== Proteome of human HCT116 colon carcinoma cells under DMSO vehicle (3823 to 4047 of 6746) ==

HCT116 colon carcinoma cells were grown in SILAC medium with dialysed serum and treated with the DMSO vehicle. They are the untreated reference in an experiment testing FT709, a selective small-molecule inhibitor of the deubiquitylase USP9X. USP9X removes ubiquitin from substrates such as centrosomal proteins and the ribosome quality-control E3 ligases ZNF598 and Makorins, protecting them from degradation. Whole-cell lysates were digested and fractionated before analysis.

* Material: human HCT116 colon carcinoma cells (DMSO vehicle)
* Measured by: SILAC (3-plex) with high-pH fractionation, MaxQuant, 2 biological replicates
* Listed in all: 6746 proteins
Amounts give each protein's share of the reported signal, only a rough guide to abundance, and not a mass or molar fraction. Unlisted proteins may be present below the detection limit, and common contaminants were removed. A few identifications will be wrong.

ITSN2 (Intersectin-2) [Q9NZM3]: 12 ppm; PC (Pyruvate carboxylase, mitochondrial) [P11498]: 12 ppm; BCAP29 (B-cell receptor-associated protein 29) [C9JTE9]: 12 ppm; HAGH (Hydroxyacylglutathione hydrolase, mitochondrial) [H3BPK3]: 12 ppm; OTULIN (Ubiquitin thioesterase otulin) [Q96BN8]: 12 ppm; LIPA (Lysosomal acid lipase/cholesteryl ester hydrolase) [P38571]: 12 ppm; HS1BP3 (HCLS1-binding protein 3) [Q53T59]: 12 ppm; UGT8 (2-hydroxyacylsphingosine 1-beta-galactosyltransferase) [Q16880]: 12 ppm; TUBGCP4 (Gamma-tubulin complex component 4) [Q9UGJ1]: 12 ppm; ERGIC2 (Endoplasmic reticulum-Golgi intermediate compartment protein 2) [Q96RQ1]: 12 ppm; GLS [B8ZZA8]: 12 ppm; TOP3B (DNA topoisomerase 3-beta-1) [O95985]: 12 ppm; APTX (Aprataxin) [Q7Z2E3]: 12 ppm; METTL16 (RNA N(6)-adenosine-methyltransferase METTL16) [Q86W50]: 12 ppm; RBM33 (RNA-binding protein 33) [Q96EV2]: 12 ppm; MTO1 (5-taurinomethyluridine-[tRNA] synthase subunit MTO1, mitochondrial) [Q9Y2Z2]: 12 ppm; EPN1 (Epsin-1) [Q9Y6I3]: 12 ppm; DERA (Deoxyribose-phosphate aldolase) [Q9Y315]: 12 ppm; SPRYD7 (SPRY domain-containing protein 7) [Q5W111]: 12 ppm; FAM114A1 (Protein NOXP20) [Q8IWE2]: 12 ppm; EEFSEC (Selenocysteine-specific elongation factor) [P57772]: 12 ppm; STARD7 (StAR-related lipid transfer protein 7, mitochondrial) [Q9NQZ5]: 12 ppm; RSBN1 (Lysine-specific demethylase 9) [Q5VWQ0]: 12 ppm; RANBP10 (Ran-binding protein 10) [Q6VN20]: 12 ppm; TRIM23 (E3 ubiquitin-protein ligase TRIM23) [P36406]: 12 ppm; SURF1 (Surfeit locus protein 1) [Q15526]: 12 ppm; ZMAT2 (Zinc finger matrin-type protein 2) [Q96NC0]: 12 ppm; COG8 (Conserved oligomeric Golgi complex subunit 8) [Q96MW5]: 12 ppm; AIDA (Axin interactor, dorsalization-associated protein) [Q96BJ3]: 12 ppm.
ATE1 (Arginyl-tRNA--protein transferase 1) [F5GXE4]: 12 ppm; CREG1 (Protein CREG1) [O75629]: 12 ppm; MICA (MHC class I polypeptide-related sequence A) [Q29983]: 12 ppm; CASP3 (Caspase-3) [P42574]: 12 ppm; ZC3H7A (Zinc finger CCCH domain-containing protein 7A) [Q8IWR0]: 12 ppm; FBXO2 (F-box only protein 2) [Q9UK22]: 12 ppm; CRTAP (Cartilage-associated protein) [C9JP16]: 12 ppm; PATJ (InaD-like protein) [Q8NI35]: 12 ppm; TPRKB (EKC/KEOPS complex subunit TPRKB) [Q9Y3C4]: 12 ppm; POGLUT3 (Protein O-glucosyltransferase 3) [Q7Z4H8]: 12 ppm; FHIP2A (FHF complex subunit HOOK interacting protein 2A) [Q5W0V3]: 12 ppm; STARD9 (StAR-related lipid transfer protein 9) [Q9P2P6]: 12 ppm; BABAM2 (BRISC and BRCA1-A complex member 2) [Q9NXR7]: 12 ppm; ZBTB7A (Zinc finger and BTB domain-containing protein 7A) [O95365]: 12 ppm; AP1S3 (AP-1 complex subunit sigma-3) [Q96PC3]: 12 ppm; ODR4 (Protein odr-4 homolog) [Q5SWX8]: 12 ppm; DHRS7B (Dehydrogenase/reductase SDR family member 7B) [Q6IAN0]: 12 ppm; GNPAT (Dihydroxyacetone phosphate acyltransferase) [O15228]: 12 ppm; NEK7 (Serine/threonine-protein kinase Nek7) [Q8TDX7]: 12 ppm; LNPEP (Leucyl-cystinyl aminopeptidase) [Q9UIQ6]: 12 ppm; VTI1B (Vesicle transport through interaction with t-SNAREs homolog 1B) [Q9UEU0]: 12 ppm; ZFAND1 (AN1-type zinc finger protein 1) [Q8TCF1]: 12 ppm; MYO5B (Unconventional myosin-Vb) [Q9ULV0]: 12 ppm; FAM210A (Protein FAM210A) [K7EK00]: 12 ppm; COMMD8 (COMM domain-containing protein 8) [Q9NX08]: 12 ppm; CPS1 (Carbamoyl-phosphate synthase [ammonia], mitochondrial) [P31327]: 12 ppm; CLSPN (Claspin) [Q9HAW4]: 12 ppm; CUTC (Copper homeostasis protein cutC homolog) [Q9NTM9]: 12 ppm; PAM16 (Mitochondria-associated granulocyte macrophage CSF-signaling molecule) [I3L1U7]: 12 ppm.
YIF1B (Protein YIF1B) [Q5BJH7]: 12 ppm; COA3 (Cytochrome c oxidase assembly factor 3 homolog, mitochondrial) [Q9Y2R0]: 12 ppm; RAB3B (Ras-related protein Rab-3B) [P20337]: 12 ppm; TPD52L1 (Tumor protein D53) [Q16890]: 12 ppm; ARMH3 (Armadillo-like helical domain-containing protein 3) [Q5T2E6]: 12 ppm; NECAP1 (Adaptin ear-binding coat-associated protein 1) [Q8NC96]: 12 ppm; ALG1 (Chitobiosyldiphosphodolichol beta-mannosyltransferase) [Q9BT22]: 12 ppm; VANGL1 (Vang-like protein 1) [Q8TAA9]: 12 ppm; MAPKAPK2 (MAP kinase-activated protein kinase 2) [P49137]: 12 ppm; NSMCE3 (Non-structural maintenance of chromosomes element 3 homolog) [Q96MG7]: 12 ppm; CTU1 (Cytoplasmic tRNA 2-thiolation protein 1) [Q7Z7A3]: 12 ppm; FKBP9 (Peptidyl-prolyl cis-trans isomerase FKBP9) [O95302]: 12 ppm; KIF14 (Kinesin-like protein KIF14) [Q15058]: 12 ppm; SDC1 (Syndecan-1) [P18827]: 12 ppm; COG6 (Conserved oligomeric Golgi complex subunit 6) [Q9Y2V7]: 12 ppm; VPS35L (VPS35 endosomal protein-sorting factor-like) [Q7Z3J2]: 12 ppm; DPCD (Protein DPCD) [Q9BVM2]: 12 ppm; TUT1 (Speckle targeted PIP5K1A-regulated poly(A) polymerase) [Q9H6E5]: 12 ppm; MED19 (Mediator of RNA polymerase II transcription subunit 19) [A0JLT2]: 11 ppm; PLD2 (Phospholipase D2) [O14939]: 11 ppm; TMEM11 (Transmembrane protein 11, mitochondrial) [P17152]: 11 ppm; C19orf70 (MICOS complex subunit MIC13) [K7EIR2]: 11 ppm; BUB1 (Mitotic checkpoint serine/threonine-protein kinase BUB1) [O43683]: 11 ppm; MKRN2 (E3 ubiquitin-protein ligase makorin-2) [Q9H000]: 11 ppm; SRGAP1 (SLIT-ROBO Rho GTPase activating protein 1, isoform CRA) [G5EA48]: 11 ppm; ARK2N (Protein ARK2N) [Q96B23]: 11 ppm; TSSC4 (Protein TSSC4) [C9JJV1]: 11 ppm; NSMCE1 (Non-structural maintenance of chromosomes element 1 homolog) [Q8WV22]: 11 ppm; PNKP (Bifunctional polynucleotide phosphatase/kinase) [Q96T60]: 11 ppm.
C1orf52 (UPF0690 protein C1orf52) [Q8N6N3]: 11 ppm; AVL9 (Late secretory pathway protein AVL9 homolog) [Q8NBF6]: 11 ppm; MMAB (Corrinoid adenosyltransferase MMAB) [Q96EY8]: 11 ppm; MIER1 (Mesoderm induction early response protein 1) [Q8N108]: 11 ppm; ALAS1 (5-aminolevulinate synthase, non-specific, mitochondrial) [P13196]: 11 ppm; QTRT2 (Queuine tRNA-ribosyltransferase accessory subunit 2) [Q9H974]: 11 ppm; MGA (MAX gene-associated protein) [Q8IWI9]: 11 ppm; TRPC1 (Short transient receptor potential channel 1) [P48995]: 11 ppm; ADAM19 (ADAM metallopeptidase domain 19) [H0YC66]: 11 ppm; FAM83D (Protein FAM83D) [Q9H4H8]: 11 ppm; VPS18 (Vacuolar protein sorting-associated protein 18 homolog) [Q9P253]: 11 ppm; VPS33A (Vacuolar protein sorting-associated protein 33A) [Q96AX1]: 11 ppm; LGALSL (Galectin-related protein) [Q3ZCW2]: 11 ppm; UBXN6 (UBX domain-containing protein 6) [Q9BZV1]: 11 ppm; DNAJB14 (DnaJ homolog subfamily B member 14) [Q8TBM8]: 11 ppm; PRCC (Proline-rich protein PRCC) [Q92733]: 11 ppm; UNC119B (Protein unc-119 homolog B) [A6NIH7]: 11 ppm; PFKFB2 (6-phosphofructo-2-kinase/fructose-2,6-bisphosphatase 2) [O60825]: 11 ppm; APLP2 (Amyloid beta precursor like protein 2) [Q06481]: 11 ppm; POGLUT1 (Protein O-glucosyltransferase 1) [Q8NBL1]: 11 ppm; SMARCD1 (SWI/SNF-related matrix-associated actin-dependent regulator of chromatin subfamily D member 1) [Q96GM5]: 11 ppm; MED8 (Mediator of RNA polymerase II transcription subunit 8) [Q96G25]: 11 ppm; MICU2 (Calcium uptake protein 2, mitochondrial) [Q8IYU8]: 11 ppm; MRPL51 (Large ribosomal subunit protein mL51) [Q4U2R6]: 11 ppm; ZC2HC1A (Zinc finger C2HC domain-containing protein 1A) [Q96GY0]: 11 ppm; TJP3 (Tight junction protein ZO-3) [O95049]: 11 ppm; CRYZL1 (Quinone oxidoreductase-like protein 1) [O95825]: 11 ppm; ANKRD28 (Serine/threonine-protein phosphatase 6 regulatory ankyrin repeat subunit A) [O15084]: 11 ppm; SOX9 (Transcription factor SOX-9) [P48436]: 11 ppm.
LAMB3 (Laminin subunit beta-3) [Q13751]: 11 ppm; RRN3 (RNA polymerase I-specific transcription initiation factor RRN3) [F5H148]: 11 ppm; EMC10 (ER membrane protein complex subunit 10) [Q5UCC4]: 11 ppm; NEPRO (Nucleolus and neural progenitor protein) [Q6NW34]: 11 ppm; BUD13 (BUD13 homolog) [Q9BRD0]: 11 ppm; DAD1 (Dolichyl-diphosphooligosaccharide--protein glycosyltransferase subunit DAD1) [F5GXX5]: 11 ppm; MALSU1 (Mitochondrial assembly of ribosomal large subunit protein 1) [Q96EH3]: 11 ppm; HIRIP3 (HIRA-interacting protein 3) [Q9BW71]: 11 ppm; SCLY (Selenocysteine lyase) [Q96I15]: 11 ppm; TAGLN (Transgelin) [Q01995]: 11 ppm; CYB5R1 (NADH-cytochrome b5 reductase 1) [Q9UHQ9]: 11 ppm; TNRC6A (Trinucleotide repeat-containing gene 6A protein) [Q8NDV7]: 11 ppm; EPN2 (Epsin-2) [F6PQP6]: 11 ppm; INPP5F (Phosphatidylinositide phosphatase SAC2) [Q9Y2H2]: 11 ppm; C19orf53 (Leydig cell tumor 10 kDa protein homolog) [Q9UNZ5]: 11 ppm; ANKZF1 (Ankyrin repeat and zinc finger domain-containing protein 1) [B8ZZS4]: 11 ppm; MTA3 (Metastasis-associated protein MTA3) [E7EQY4]: 11 ppm; PEA15 (Astrocytic phosphoprotein PEA-15) [Q15121]: 11 ppm; SYF2 (Pre-mRNA-splicing factor SYF2) [O95926]: 11 ppm; MAPK8 (Mitogen-activated protein kinase 8) [P45983]: 11 ppm; NVL (Nuclear valosin-containing protein-like) [O15381]: 11 ppm; HSPE1-MOB4 (Protein HSPE1-MOB4) [S4R3N1]: 11 ppm; NR2C2AP (Nuclear receptor 2C2-associated protein) [Q86WQ0]: 11 ppm; EXOC2 (Exocyst complex component 2) [Q96KP1]: 11 ppm; MT-ND5 (NADH-ubiquinone oxidoreductase chain 5) [P03915]: 11 ppm; WASHC2C (WASH complex subunit 2C) [Q9Y4E1]: 11 ppm; MOCS3 (Adenylyltransferase and sulfurtransferase MOCS3) [O95396]: 11 ppm; CCDC50 (Coiled-coil domain-containing protein 50) [Q8IVM0]: 11 ppm; SMC6 (Structural maintenance of chromosomes protein 6) [Q96SB8]: 11 ppm.
ENDOG (Endonuclease G, mitochondrial) [Q14249]: 11 ppm; GINS1 (DNA replication complex GINS protein PSF1) [Q14691]: 11 ppm; PMVK (Phosphomevalonate kinase) [Q15126]: 11 ppm; FUCA1 (Tissue alpha-L-fucosidase) [P04066]: 11 ppm; ANKRD39 (Ankyrin repeat domain-containing protein 39) [Q53RE8]: 11 ppm; GGA3 (ADP-ribosylation factor-binding protein GGA3) [Q9NZ52]: 11 ppm; SEC14L2 (SEC14-like protein 2) [O76054]: 11 ppm; BCL10 (B-cell lymphoma/leukemia 10) [O95999]: 11 ppm; DENND10 (DENN domain-containing protein 10) [Q8TCE6]: 11 ppm; FBXO3 (F-box only protein 3) [Q9UK99]: 11 ppm; RBIS (Ribosomal biogenesis factor) [Q8N0T1]: 11 ppm; STAM2 (Signal transducing adapter molecule 2) [O75886]: 11 ppm; STX6 (Syntaxin-6) [O43752]: 11 ppm; LRRC1 (Leucine-rich repeat-containing protein 1) [Q9BTT6]: 11 ppm; DICER1 (Endoribonuclease Dicer) [Q9UPY3]: 11 ppm; URGCP (Up-regulator of cell proliferation) [Q8TCY9]: 11 ppm; TAF5 (Transcription initiation factor TFIID subunit 5) [Q15542]: 11 ppm; CAMSAP2 (Calmodulin-regulated spectrin-associated protein 2) [Q08AD1]: 11 ppm; COX17 (Cytochrome c oxidase copper chaperone) [Q14061]: 11 ppm; IFITM3 (Interferon-induced transmembrane protein 3) [E9PS44]: 11 ppm; PSAP (Prosaposin) [P07602]: 11 ppm; BRD1 (Bromodomain-containing protein 1) [O95696]: 11 ppm; PDRG1 (p53 and DNA damage-regulated protein 1) [Q9NUG6]: 11 ppm; NUBP1 (Cytosolic Fe-S cluster assembly factor NUBP1) [P53384]: 11 ppm; RNASET2 (Ribonuclease T2) [D6REQ6]: 11 ppm; RHOT1 (Mitochondrial Rho GTPase) [H7BXZ6]: 11 ppm; LRRC57 (Leucine-rich repeat-containing protein 57) [H3BSW0]: 11 ppm; PGGT1B (Geranylgeranyl transferase type-1 subunit beta) [P53609]: 11 ppm; NRDE2 (Nuclear exosome regulator NRDE2) [Q9H7Z3]: 11 ppm.
SETDB1 (Histone-lysine N-methyltransferase SETDB1) [E9PRF4]: 11 ppm; ARHGEF18 (Rho guanine nucleotide exchange factor 18) [M0QZS0]: 11 ppm; MLKL (Mixed lineage kinase domain-like protein) [Q8NB16]: 11 ppm; SLC25A33 (Solute carrier family 25 member 33) [Q9BSK2]: 11 ppm; CRIP2 (Cysteine-rich protein 2) [P52943]: 11 ppm; MFSD10 (Major facilitator superfamily domain-containing protein 10) [Q14728]: 11 ppm; RGPD8 (RANBP2-like and GRIP domain-containing protein 8) [O14715]: 11 ppm; CISD1 (CDGSH iron-sulfur domain-containing protein 1) [Q9NZ45]: 10 ppm; MMUT (Methylmalonyl-CoA mutase, mitochondrial) [P22033]: 10 ppm; HABP4 (Intracellular hyaluronan-binding protein 4) [Q5JVS0]: 10 ppm; LGALS8 (Galectin-8) [O00214]: 10 ppm; ZNF281 (Zinc finger protein 281) [Q9Y2X9]: 10 ppm; SSSCA1 (Sjoegren syndrome/scleroderma autoantigen 1) [H0YEB6]: 10 ppm; VPS45 (Vacuolar protein sorting-associated protein 45) [Q9NRW7]: 10 ppm; ARID4B (AT-rich interactive domain-containing protein 4B) [Q4LE39]: 10 ppm; HOOK3 (Protein Hook homolog 3) [Q86VS8]: 10 ppm; UBL7 (Ubiquitin-like protein 7) [Q96S82]: 10 ppm; CLN6 (Ceroid-lipofuscinosis neuronal protein 6) [Q9NWW5]: 10 ppm; MED18 (Mediator of RNA polymerase II transcription subunit 18) [Q9BUE0]: 10 ppm; CHMP1B (Charged multivesicular body protein 1b) [Q7LBR1]: 10 ppm; NOL3 (Nucleolar protein 3) [H3BM67]: 10 ppm; CDC37L1 (Hsp90 co-chaperone Cdc37-like 1) [B1AL69]: 10 ppm; SNX4 (Sorting nexin-4) [O95219]: 10 ppm; ABCB10 (ATP-binding cassette sub-family B member 10, mitochondrial) [Q9NRK6]: 10 ppm; CADM4 (Cell adhesion molecule 4) [Q8NFZ8]: 10 ppm; MAEA (E3 ubiquitin-protein transferase MAEA) [Q7L5Y9]: 10 ppm; CORO7 (Coronin-7) [P57737]: 10 ppm; RFX1 (MHC class II regulatory factor RFX1) [P22670]: 10 ppm; GATC (Glutamyl-tRNA(Gln) amidotransferase subunit C, mitochondrial) [O43716]: 10 ppm.
MRGBP (MRG/MORF4L-binding protein) [Q9NV56]: 10 ppm; MAN2B1 (Lysosomal alpha-mannosidase) [O00754]: 10 ppm; NUF2 (Kinetochore protein Nuf2) [Q9BZD4]: 10 ppm; MAP3K7 (Mitogen-activated protein kinase kinase kinase 7) [O43318]: 10 ppm; FAIM (Fas apoptotic inhibitory molecule 1) [Q9NVQ4]: 10 ppm; GABPA (GA-binding protein alpha chain) [Q06546]: 10 ppm; LENG8 (Leukocyte receptor cluster member 8) [Q96PV6]: 10 ppm; PDPK1 (3-phosphoinositide-dependent protein kinase 1) [E9PER6]: 10 ppm; FIS1 (Mitochondrial fission 1 protein) [Q9Y3D6]: 10 ppm; TIMM8A (Mitochondrial import inner membrane translocase subunit Tim8 A) [O60220]: 10 ppm; TMEM126A (Transmembrane protein 126A) [Q9H061]: 10 ppm; DUSP23 (Dual specificity protein phosphatase 23) [Q9BVJ7]: 10 ppm; TYMP (Thymidine phosphorylase) [C9JGI3]: 10 ppm; MAPKAPK3 (MAP kinase-activated protein kinase 3) [Q16644]: 10 ppm; SAMD4B (Protein Smaug homolog 2) [M0QZ22]: 10 ppm; ZNRD2 (Protein ZNRD2) [O60232]: 10 ppm; GPN3 (GPN-loop GTPase 3) [Q9UHW5]: 10 ppm; MAP3K20 (Mitogen-activated protein kinase kinase kinase 20) [Q9NYL2]: 10 ppm; C5orf22 (UPF0489 protein C5orf22) [Q49AR2]: 10 ppm; MRPL32 (Large ribosomal subunit protein bL32m) [Q9BYC8]: 10 ppm; TOR1B (Torsin-1B) [O14657]: 10 ppm; AKAP17A (A-kinase anchor protein 17A) [Q02040]: 10 ppm.